== ATP5O in Homo sapiens ==

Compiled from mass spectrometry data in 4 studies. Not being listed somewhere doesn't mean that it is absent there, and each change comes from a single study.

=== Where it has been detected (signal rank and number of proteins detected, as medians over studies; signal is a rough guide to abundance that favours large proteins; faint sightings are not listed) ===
- ReN-derived astrocytes — no. 120 of 2300 (1 study)
- brain microvascular endothelial cells — no. 450 of 4400 (2 studies, 340 to 560)

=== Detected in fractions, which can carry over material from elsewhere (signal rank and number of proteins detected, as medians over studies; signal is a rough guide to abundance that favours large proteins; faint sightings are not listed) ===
- brain microvascular endothelial cells, extracellular vesicles — no. 420 of 2900 (1 study)

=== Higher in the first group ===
- pancreatic cells differentiated in vitro from human embryonic stem cell line HUES8 | day 59 duct-like organoids vs day 13 pancreatic progenitors | 1.9-fold (n=3)